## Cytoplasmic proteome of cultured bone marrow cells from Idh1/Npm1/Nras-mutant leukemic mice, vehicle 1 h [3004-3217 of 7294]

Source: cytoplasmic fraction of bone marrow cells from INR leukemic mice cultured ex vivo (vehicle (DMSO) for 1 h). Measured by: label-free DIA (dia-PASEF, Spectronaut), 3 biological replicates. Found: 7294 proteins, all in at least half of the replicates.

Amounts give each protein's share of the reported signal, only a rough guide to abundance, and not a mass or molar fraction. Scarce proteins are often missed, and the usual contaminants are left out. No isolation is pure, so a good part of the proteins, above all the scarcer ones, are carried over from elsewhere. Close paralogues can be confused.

Eef1akmt1 (EEF1A lysine methyltransferase 1) [Q9CY45]: 31 ppm, known location: cytoplasm; Stam (Signal transducing adapter molecule 1) [P70297]: 31 ppm, known location: cytoplasm and early endosome membrane; Nhsl2 (NHS-like protein 2) [B1AXH1]: 31 ppm; Ep300 (Histone acetyltransferase p300) [B2RWS6]: 31 ppm, known location: cytoplasm and nucleus; Thoc1 (THO complex subunit 1) [Q8R3N6]: 31 ppm, known location: nucleus and nucleoplasm; Ppa2 (Inorganic pyrophosphatase 2, mitochondrial) [Q91VM9]: 31 ppm, known location: mitochondrion; Rps6kb1 (Ribosomal protein S6 kinase beta-1) [Q8BSK8]: 31 ppm, known location: cytoplasm and synapse; Ethe1 (Persulfide dioxygenase ETHE1, mitochondrial) [Q9DCM0]: 31 ppm, known location: cytoplasm and nucleus; Ltv1 (Protein LTV1 homolog) [Q6NSQ7]: 31 ppm; Tank (TRAF family member-associated NF-kappa-B activator) [P70347]: 31 ppm, known location: cytoplasm; Mtmr12 (Myotubularin-related protein 12) [Q80TA6]: 31 ppm, known location: cytoplasm and sarcoplasmic reticulum; Thoc2 (THO complex subunit 2) [B1AZI6]: 31 ppm, known location: nucleus and cytoplasm; Gstm5 (Glutathione S-transferase Mu 5) [P48774]: 31 ppm, known location: cytoplasm; Rnf114 (E3 ubiquitin-protein ligase RNF114) [Q9ET26]: 31 ppm, known location: cytoplasm and nucleus; Nup160 (Nuclear pore complex protein Nup160) [Q9Z0W3]: 31 ppm, known location: nucleus and nuclear pore complex; Sec24a (Protein transport protein Sec24A) [Q3U2P1]: 31 ppm, known location: cytoplasmic vesicle and copii-coated vesicle membrane; Ubr1 (E3 ubiquitin-protein ligase UBR1) [O70481]: 31 ppm, known location: cytoplasm and cytosol; Smg9 (Nonsense-mediated mRNA decay factor SMG9) [Q9DB90]: 31 ppm; Sh3glb2 (Endophilin-B2) [Q8R3V5]: 30 ppm, known location: cytoplasm; Cox4i1 (Cytochrome c oxidase subunit 4 isoform 1, mitochondrial) [P19783]: 30 ppm, known location: mitochondrion; Atf1 (Cyclic AMP-dependent transcription factor ATF-1) [P81269]: 30 ppm, known location: nucleus.
Armc6 (Armadillo repeat-containing protein 6) [Q8BNU0]: 30 ppm; Prkaca (cAMP-dependent protein kinase catalytic subunit alpha) [P05132]: 30 ppm, known location: cytoplasm and cell membrane; Fgfr1op2 (FGFR1 oncogene partner 2 homolog) [Q9CRA9]: 30 ppm, known location: cytoplasm; Trim33 (E3 ubiquitin-protein ligase TRIM33) [Q99PP7]: 30 ppm, known location: nucleus; Lmnb1 (Lamin-B1) [P14733]: 30 ppm, known location: nucleus; Rasal3 (RAS protein activator like-3) [Q8C2K5]: 30 ppm, known location: cytoplasm and cell cortex; Tnnc2 (Troponin C, skeletal muscle) [P20801]: 30 ppm; Rnf40 (E3 ubiquitin-protein ligase BRE1B) [Q3U319]: 30 ppm, known location: nucleus; Ascc1 (Activating signal cointegrator 1 complex subunit 1) [Q9D8Z1]: 30 ppm, known location: nucleus; Surf4 (Surfeit locus protein 4) [Q64310]: 30 ppm, known location: endoplasmic reticulum and Golgi; Nkiras2 (NF-kappa-B inhibitor-interacting Ras-like protein 2) [Q9CR56]: 30 ppm, known location: cytoplasm; Cdc26 (Anaphase-promoting complex subunit CDC26) [Q99JP4]: 30 ppm, known location: nucleus; Ublcp1 (Ubiquitin-like domain-containing CTD phosphatase 1) [Q8BGR9]: 30 ppm, known location: nucleus; Q9CRC3 (UPF0235 protein C15orf40 homolog): 30 ppm; Ascc3 (Activating signal cointegrator 1 complex subunit 3) [E9PZJ8]: 30 ppm, known location: nucleus and cytoplasm; Ngly1 (Peptide-N(4)-(N-acetyl-beta-glucosaminyl)asparagine amidase) [Q9JI78]: 30 ppm, known location: cytoplasm; Pstpip2 (Proline-serine-threonine phosphatase-interacting protein 2) [Q99M15]: 30 ppm, known location: cytoplasm and membrane; Commd5 (COMM domain-containing protein 5) [Q8R395]: 30 ppm, known location: nucleus and cytoplasm; Spi1 (Transcription factor PU.1) [P17433]: 30 ppm, known location: nucleus; Arid4a (AT-rich interactive domain-containing protein 4A) [F8VPQ2]: 30 ppm, known location: nucleus; Tnnt3 (Troponin T, fast skeletal muscle) [Q9QZ47]: 30 ppm.
Snap23 (Synaptosomal-associated protein 23) [O09044]: 30 ppm, known location: cell membrane and synapse; Rbm22 (Pre-mRNA-splicing factor RBM22) [Q8BHS3]: 30 ppm, known location: nucleus and cytoplasm; Fbxo4 (F-box only protein 4) [Q8CHQ0]: 30 ppm, known location: cytoplasm; Map4k4 (Mitogen-activated protein kinase kinase kinase kinase 4) [P97820]: 30 ppm, known location: cytoplasm; Rrs1 (Ribosome biogenesis regulatory protein homolog) [Q9CYH6]: 30 ppm, known location: nucleus and nucleolus; Appl2 (DCC-interacting protein 13-beta) [Q8K3G9]: 30 ppm, known location: early endosome membrane and nucleus; Gng5 (Guanine nucleotide-binding protein G(I)/G(S)/G(O) subunit gamma-5) [Q80SZ7]: 30 ppm, known location: cell membrane; Fnbp4 (Formin-binding protein 4) [Q6ZQ03]: 30 ppm; Q9D7E4 (UPF0449 protein C19orf25 homolog): 30 ppm; Prxl2b (Prostamide/prostaglandin F synthase) [Q9DB60]: 30 ppm, known location: cytoplasm and cytosol; Tgs1 (Trimethylguanosine synthase) [Q923W1]: 30 ppm, known location: cytoplasm and nucleus; Mrtfb (Myocardin-related transcription factor B) [P59759]: 30 ppm, known location: nucleus; Nbn (Nibrin) [Q9R207]: 30 ppm, known location: nucleus and chromosome; Rbm38 (RNA-binding protein 38) [Q62176]: 30 ppm, known location: cytoplasm and cytosol; Tnrc6c (Trinucleotide repeat-containing gene 6C protein) [Q3UHC0]: 30 ppm; Aven (Cell death regulator Aven) [Q9D9K3]: 30 ppm, known location: endomembrane system; Etnk1 (Ethanolamine kinase 1) [Q9D4V0]: 30 ppm, known location: cytoplasm; Clasp1 (CLIP-associating protein 1) [Q80TV8]: 30 ppm, known location: cytoplasm and cytoskeleton; Cggbp1 (CGG triplet repeat-binding protein 1) [Q8BHG9]: 30 ppm, known location: nucleus; Cdc34 (Ubiquitin-conjugating enzyme E2 R1) [Q8CFI2]: 30 ppm, known location: cytoplasm and nucleus; Q3UE31 (Uncharacterized protein KIAA0930 homolog): 29 ppm.
Card11 (Caspase recruitment domain-containing protein 11) [Q8CIS0]: 29 ppm, known location: cytoplasm and membrane raft; Unc13d (Protein unc-13 homolog D) [B2RUP2]: 29 ppm, known location: cytoplasm and membrane; Ankrd13d (Ankyrin repeat domain-containing protein 13D) [Q6PD24]: 29 ppm, known location: cell membrane and late endosome; Tdp2 (Tyrosyl-DNA phosphodiesterase 2) [Q9JJX7]: 29 ppm, known location: nucleus and pml body; Msrb1 (Methionine-R-sulfoxide reductase B1) [Q9JLC3]: 29 ppm, known location: cytoplasm and nucleus; Glyr1 (Cytokine-like nuclear factor N-PAC) [Q922P9]: 29 ppm, known location: nucleus and chromosome; Cip2a (Protein CIP2A) [Q8BWY9]: 29 ppm, known location: cytoplasm and chromosome; Pold4 (DNA polymerase delta subunit 4) [Q9CWP8]: 29 ppm, known location: nucleus; Jak1 (Tyrosine-protein kinase JAK1) [P52332]: 29 ppm, known location: endomembrane system; Gstm4 (Glutathione S-transferase Mu 4) [Q8R5I6]: 29 ppm, known location: cytoplasm; Cul4a (Cullin-4A) [Q3TCH7]: 29 ppm; Nfkbie (NF-kappa-B inhibitor epsilon) [O54910]: 29 ppm, known location: cytoplasm; Leo1 (RNA polymerase-associated protein LEO1) [Q5XJE5]: 29 ppm, known location: nucleus; Ubl7 (Ubiquitin-like protein 7) [Q91W67]: 29 ppm; Dda1 (DET1- and DDB1-associated protein 1) [Q9D9Z5]: 29 ppm; Atg16l1 (Autophagy-related protein 16-1) [Q8C0J2]: 29 ppm, known location: cytoplasm and preautophagosomal structure membrane; Ftsj3 (pre-rRNA 2'-O-ribose RNA methyltransferase FTSJ3) [Q9DBE9]: 29 ppm, known location: nucleus and nucleolus; Cdc40 (Pre-mRNA-processing factor 17) [Q9DC48]: 29 ppm, known location: nucleus; Wdtc1 (WD and tetratricopeptide repeats protein 1) [Q80ZK9]: 29 ppm; Virma (Protein virilizer homolog) [A2AIV2]: 29 ppm, known location: nucleus and nucleoplasm; Abitram (Protein Abitram) [Q80ZQ9]: 29 ppm, known location: nucleus and cell projection.
Atm (Serine-protein kinase ATM) [Q62388]: 29 ppm, known location: nucleus and cytoplasmic vesicle; Shcbp1 (SHC SH2 domain-binding protein 1) [Q9Z179]: 29 ppm, known location: midbody and cytoplasm; Txnl4a (Thioredoxin-like protein 4A) [P83877]: 29 ppm, known location: nucleus; DSCC1 (Sister chromatid cohesion protein DCC1) [Q14AI0]: 29 ppm, known location: nucleus; Krr1 (KRR1 small subunit processome component homolog) [Q8BGA5]: 29 ppm, known location: nucleus and nucleolus; Gpalpp1 (GPALPP motifs-containing protein 1) [Q69ZC8]: 29 ppm; Bod1l (Biorientation of chromosomes in cell division protein 1-like 1) [E9Q6J5]: 29 ppm, known location: chromosome; Dcp1b (mRNA-decapping enzyme 1B) [Q3U564]: 29 ppm, known location: cytoplasm and nucleus; Mta3 (Metastasis-associated protein MTA3) [Q924K8]: 29 ppm, known location: nucleus and cytoplasm; Chka (Choline kinase alpha) [O54804]: 29 ppm, known location: cytoplasm and cytosol; Telo2 (Telomere length regulation protein TEL2 homolog) [Q9DC40]: 29 ppm, known location: cytoplasm and membrane; Wdr70 (WD repeat-containing protein 70) [Q3TWF6]: 29 ppm; Dtd1 (D-aminoacyl-tRNA deacylase 1) [Q9DD18]: 29 ppm, known location: nucleus and cytoplasm; Akap10 (A-kinase anchor protein 10, mitochondrial) [O88845]: 29 ppm, known location: mitochondrion and membrane; Wdr43 (WD repeat-containing protein 43) [Q6ZQL4]: 29 ppm, known location: nucleus and nucleolus; Bmx (Cytoplasmic tyrosine-protein kinase BMX) [P97504]: 29 ppm, known location: cytoplasm; Coil (Coilin) [Q5SU73]: 29 ppm, known location: nucleus and cajal body; Cbfa2t3 (Protein CBFA2T3) [O54972]: 29 ppm, known location: nucleus and nucleolus; Rb1 (Retinoblastoma-associated protein) [P13405]: 29 ppm, known location: nucleus and cytoplasm; Basp1 (Brain acid soluble protein 1) [Q91XV3]: 29 ppm, known location: cell membrane and cell projection; Ubac1 (Ubiquitin-associated domain-containing protein 1) [Q8VDI7]: 29 ppm, known location: cytoplasm.
Rbm14 (RNA-binding protein 14) [Q8C2Q3]: 29 ppm, known location: nucleus and nucleolus; Eppk1 (Epiplakin) [Q8R0W0]: 29 ppm, known location: cytoplasm and cytoskeleton; Yeats4 (YEATS domain-containing protein 4) [Q9CR11]: 29 ppm, known location: nucleus; Ube4a (Ubiquitin conjugation factor E4 A) [E9Q735]: 29 ppm, known location: cytoplasm; Srp19 (Signal recognition particle 19 kDa protein) [Q9D7A6]: 29 ppm, known location: cytoplasm and nucleus; Polr3e (DNA-directed RNA polymerase III subunit RPC5) [Q9CZT4]: 29 ppm, known location: nucleus; Prkrip1 (PRKR-interacting protein 1) [Q9CWV6]: 29 ppm, known location: nucleus and nucleolus; Q8WUR0 (Protein C19orf12 homolog): 29 ppm, known location: mitochondrion and endoplasmic reticulum; Cog8 (Conserved oligomeric Golgi complex subunit 8) [Q9JJA2]: 29 ppm, known location: Golgi; Madd (MAP kinase-activating death domain protein) [Q80U28]: 29 ppm, known location: cell membrane and cytoplasm; Ppip5k1 (Inositol hexakisphosphate and diphosphoinositol-pentakisphosphate kinase 1) [A2ARP1]: 29 ppm, known location: cytoplasm and cytosol; Fbxo3 (F-box only protein 3) [Q9DC63]: 29 ppm, known location: nucleus; Iap (IgE-binding protein) [P03975]: 29 ppm; Tusc1 (Tumor suppressor candidate gene 1 protein homolog) [Q673H1]: 29 ppm; Rgs19 (Regulator of G-protein signaling 19) [Q9CX84]: 29 ppm, known location: membrane; Mtmr2 (Phosphatidylinositol-3,5-bisphosphate 3-phosphatase MTMR2) [Q9Z2D1]: 29 ppm, known location: cytoplasm and early endosome membrane; Naf1 (H/ACA ribonucleoprotein complex non-core subunit NAF1) [Q3UMQ8]: 29 ppm, known location: cytoplasm and nucleus; C1qbp (Complement component 1 Q subcomponent-binding protein, mitochondrial) [O35658]: 29 ppm, known location: mitochondrion and nucleus; Ppwd1 (Peptidylprolyl isomerase domain and WD repeat-containing protein 1) [Q8CEC6]: 28 ppm, known location: nucleus; Psd4 (PH and SEC7 domain-containing protein 4) [Q8BLR5]: 28 ppm, known location: cell membrane and cell projection; Glmn (Glomulin) [Q8BZM1]: 28 ppm.
Sec22b (Vesicle-trafficking protein SEC22b) [O08547]: 28 ppm, known location: endoplasmic reticulum and Golgi; Rnf2 (E3 ubiquitin-protein ligase RING2) [Q9CQJ4]: 28 ppm, known location: nucleus and cytoplasm; Phkg2 (Phosphorylase b kinase gamma catalytic chain, liver/testis isoform) [Q9DB30]: 28 ppm; Serf2 (Small EDRK-rich factor 2) [P84102]: 28 ppm; Rps6kb2 (Ribosomal protein S6 kinase beta-2) [Q9Z1M4]: 28 ppm, known location: cytoplasm and nucleus; Mta1 (Metastasis-associated protein MTA1) [Q8K4B0]: 28 ppm, known location: nucleus and cytoplasm; Dpp7 (Dipeptidyl peptidase 2) [Q9ET22]: 28 ppm, known location: lysosome and cytoplasmic vesicle; Htra2 (Serine protease HTRA2, mitochondrial) [Q9JIY5]: 28 ppm, known location: mitochondrion; Aldh6a1 (Methylmalonate-semialdehyde/malonate-semialdehyde dehydrogenase [acylating], mitochondrial) [Q9EQ20]: 28 ppm, known location: mitochondrion; Limk1 (LIM domain kinase 1) [P53668]: 28 ppm, known location: cytoplasm and nucleus; Heatr5b (HEAT repeat-containing protein 5B) [Q8C547]: 28 ppm, known location: cytoplasm and perinuclear region; Pram1 (PML-RARA-regulated adapter molecule 1) [Q6BCL1]: 28 ppm; Cmss1 (Protein CMSS1) [Q9CZT6]: 28 ppm; Fam136a (Protein FAM136A) [Q9CR98]: 28 ppm; Mocs3 (Adenylyltransferase and sulfurtransferase MOCS3) [A2BDX3]: 28 ppm, known location: cytoplasm and cytosol; Tbc1d24 (TBC1 domain family member 24) [Q3UUG6]: 28 ppm, known location: cell membrane and cytoplasm; Pdpk1 (3-phosphoinositide-dependent protein kinase 1) [Q9Z2A0]: 28 ppm, known location: cytoplasm and nucleus; Vps13a (Intermembrane lipid transfer protein VPS13A) [Q5H8C4]: 28 ppm, known location: mitochondrion and endoplasmic reticulum; Dimt1 (Dimethyladenosine transferase) [Q9D0D4]: 28 ppm, known location: nucleus and nucleoplasm; Nras (GTPase NRas) [P08556]: 28 ppm, known location: cell membrane and Golgi; Ctbs (Di-N-acetylchitobiase) [Q8R242]: 28 ppm, known location: lysosome.
Dennd5a (DENN domain-containing protein 5A) [Q6PAL8]: 28 ppm, known location: Golgi; Csf1r (Macrophage colony-stimulating factor 1 receptor) [P09581]: 28 ppm, known location: cell membrane; Pex19 (Peroxisomal biogenesis factor 19) [Q8VCI5]: 28 ppm, known location: cytoplasm and peroxisome; Gopc (Golgi-associated PDZ and coiled-coil motif-containing protein) [Q8BH60]: 28 ppm, known location: cytoplasm and Golgi; Smg1 (Serine/threonine-protein kinase SMG1) [Q8BKX6]: 28 ppm, known location: nucleus and cytoplasm; Snx18 (Sorting nexin-18) [Q91ZR2]: 28 ppm, known location: endomembrane system and endosome membrane; Pdrg1 (p53 and DNA damage-regulated protein 1) [P59048]: 28 ppm, known location: cytoplasm; Map3k4 (Mitogen-activated protein kinase kinase kinase 4) [O08648]: 28 ppm, known location: cytoplasm and perinuclear region; Nlrx1 (NLR family member X1) [Q3TL44]: 28 ppm, known location: mitochondrion; Gla (Alpha-galactosidase A) [P51569]: 28 ppm, known location: lysosome; Pnpla2 (Patatin-like phospholipase domain-containing protein 2) [Q8BJ56]: 28 ppm, known location: lipid droplet and cell membrane; Oasl2 (2'-5'-oligoadenylate synthase-like protein 2) [Q9Z2F2]: 28 ppm; Nup155 (Nuclear pore complex protein Nup155) [Q99P88]: 28 ppm, known location: nucleus and nuclear pore complex; Kdm5c (Lysine-specific demethylase 5C) [P41230]: 28 ppm, known location: nucleus; Exoc6 (Exocyst complex component 6) [Q8R313]: 28 ppm, known location: cytoplasm and perinuclear region; Arrdc1 (Arrestin domain-containing protein 1) [Q99KN1]: 28 ppm, known location: cell membrane; Hsd17b4 (Peroxisomal multifunctional enzyme type 2) [P51660]: 28 ppm, known location: peroxisome; Ift22 (Intraflagellar transport protein 22 homolog) [Q9DAI2]: 28 ppm, known location: cell projection and cilium; Akap9 (A-kinase anchor protein 9) [Q70FJ1]: 28 ppm, known location: Golgi and cytoplasm; Dph2 (2-(3-amino-3-carboxypropyl)histidine synthase subunit 2) [Q9CR25]: 28 ppm; Smarcal1 (SWI/SNF-related matrix-associated actin-dependent regulator of chromatin subfamily A-like protein 1) [Q8BJL0]: 28 ppm, known location: nucleus.
Plcb3 (1-phosphatidylinositol 4,5-bisphosphate phosphodiesterase beta-3) [P51432]: 28 ppm, known location: cytoplasm and membrane; Septin10 (Septin-10) [Q8C650]: 28 ppm, known location: cytoplasm and cytoskeleton; Tubgcp2 (Gamma-tubulin complex component 2) [Q921G8]: 28 ppm, known location: cytoplasm and cytoskeleton; Ikbke (Inhibitor of nuclear factor kappa-B kinase subunit epsilon) [Q9R0T8]: 28 ppm, known location: cytoplasm and nucleus; Chek1 (Serine/threonine-protein kinase Chk1) [O35280]: 28 ppm, known location: nucleus and chromosome; Syap1 (Synapse-associated protein 1) [Q9D5V6]: 28 ppm, known location: cytoplasm and perinuclear region; Suds3 (Sin3 histone deacetylase corepressor complex component SDS3) [Q8BR65]: 28 ppm, known location: nucleus; Acot9 (Acyl-coenzyme A thioesterase 9, mitochondrial) [Q9R0X4]: 28 ppm, known location: mitochondrion; Rptor (Regulatory-associated protein of mTOR) [Q8K4Q0]: 28 ppm, known location: cytoplasm and lysosome; Rrp9 (U3 small nucleolar RNA-interacting protein 2) [Q91WM3]: 28 ppm, known location: nucleus and nucleolus; Ppan (Suppressor of SWI4 1 homolog) [Q91YU8]: 28 ppm, known location: nucleus and nucleolus; Stau1 (Double-stranded RNA-binding protein Staufen homolog 1) [Q9Z108]: 28 ppm, known location: cytoplasm and rough endoplasmic reticulum; Nup153 (Nuclear pore complex protein Nup153) [E9Q3G8]: 27 ppm, known location: nucleus and nuclear pore complex; Mitf (Microphthalmia-associated transcription factor) [Q08874]: 27 ppm, known location: nucleus and cytoplasm; Ddx18 (ATP-dependent RNA helicase DDX18) [Q8K363]: 27 ppm, known location: nucleus and nucleolus; Rfc1 (Replication factor C subunit 1) [P35601]: 27 ppm, known location: nucleus; Trim30a (Tripartite motif-containing protein 30A) [P15533]: 27 ppm, known location: cytoplasm and nucleus; Polr1g (DNA-directed RNA polymerase I subunit RPA34) [Q76KJ5]: 27 ppm, known location: nucleus and nucleolus; Rgs3 (Regulator of G-protein signaling 3) [Q9DC04]: 27 ppm, known location: cytoplasm and cell membrane; Ddx49 (Probable ATP-dependent RNA helicase DDX49) [Q4FZF3]: 27 ppm, known location: nucleus and nucleolus; Slain2 (SLAIN motif-containing protein 2) [Q8CI08]: 27 ppm, known location: cytoplasm and cytoskeleton.
Mtco2 (Cytochrome c oxidase subunit 2) [P00405]: 27 ppm, known location: mitochondrion; Znf365 (Protein ZNF365) [Q8BG89]: 27 ppm, known location: cytoplasm and cytoskeleton; Flad1 (FAD synthase) [Q8R123]: 27 ppm, known location: cytoplasm; Agfg1 (Arf-GAP domain and FG repeat-containing protein 1) [Q8K2K6]: 27 ppm, known location: nucleus and cytoplasmic vesicle; Rbm47 (RNA-binding protein 47) [Q91WT8]: 27 ppm, known location: nucleus and cytoplasm; Arl14ep (ARL14 effector protein) [Q8BIX3]: 27 ppm, known location: cytoplasm; Polr3k (DNA-directed RNA polymerase III subunit RPC10) [Q9CQZ7]: 27 ppm, known location: nucleus; Q80WR5 (UPF0688 protein C1orf174 homolog): 27 ppm, known location: nucleus; Elp4 (Elongator complex protein 4) [Q9ER73]: 27 ppm, known location: cytoplasm and nucleus; Haghl (Hydroxyacylglutathione hydrolase-like protein) [Q9DB32]: 27 ppm; Polr2i (DNA-directed RNA polymerase II subunit RPB9) [P60898]: 27 ppm, known location: nucleus and nucleolus; Gatd3 (Glutamine amidotransferase-like class 1 domain-containing protein 3, mitochondrial) [Q9D172]: 27 ppm, known location: mitochondrion; Hexim1 (Protein HEXIM1) [Q8R409]: 27 ppm, known location: nucleus and cytoplasm; Slc7a6os (Probable RNA polymerase II nuclear localization protein SLC7A6OS) [Q7TPE5]: 27 ppm, known location: cytoplasm and nucleus; Pdcd11 (Protein RRP5 homolog) [Q6NS46]: 27 ppm, known location: nucleus and nucleolus; Gnaq (Guanine nucleotide-binding protein G(q) subunit alpha) [P21279]: 27 ppm, known location: cell membrane and Golgi; Rab4b (Ras-related protein Rab-4B) [Q91ZR1]: 27 ppm, known location: cell membrane and early endosome membrane; Steap3 (Metalloreductase STEAP3) [Q8CI59]: 27 ppm, known location: endosome membrane; Smarcd1 (SWI/SNF-related matrix-associated actin-dependent regulator of chromatin subfamily D member 1) [Q61466]: 27 ppm, known location: nucleus; Brd3 (Bromodomain-containing protein 3) [Q8K2F0]: 27 ppm, known location: nucleus and chromosome; Akt1s1 (Proline-rich AKT1 substrate 1) [Q9D1F4]: 27 ppm, known location: cytoplasm and cytosol.
Nsmaf (Protein FAN) [O35242]: 27 ppm; Pkp1 (Plakophilin-1) [P97350]: 27 ppm, known location: nucleus and cytoplasm; Bud31 (Protein BUD31 homolog) [Q6PGH1]: 27 ppm, known location: nucleus; Ypel5 (Protein yippee-like 5) [P62700]: 27 ppm, known location: nucleus and cytoplasm.